## Chlamydomonas reinhardtii CHLRE_03g146127v5, Cilia-and flagella-associated protein 96

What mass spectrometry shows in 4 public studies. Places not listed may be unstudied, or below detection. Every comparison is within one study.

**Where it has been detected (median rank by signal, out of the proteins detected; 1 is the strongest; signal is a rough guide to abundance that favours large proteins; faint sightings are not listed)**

* cultured cells: no. 4300 of 9200 (2 studies, 3000 to 5600)

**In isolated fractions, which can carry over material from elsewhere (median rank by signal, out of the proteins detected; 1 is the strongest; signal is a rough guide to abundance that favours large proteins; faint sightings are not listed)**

* cultured cells, cilia: no. 160 of 820 (1 study)

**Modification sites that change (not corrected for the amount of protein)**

* S43 phosphorylation (CHLRE_03g146127v5): PetD ΔN vs wild type, in Chlamydomonas reinhardtii cells: 2.4× higher (n=4)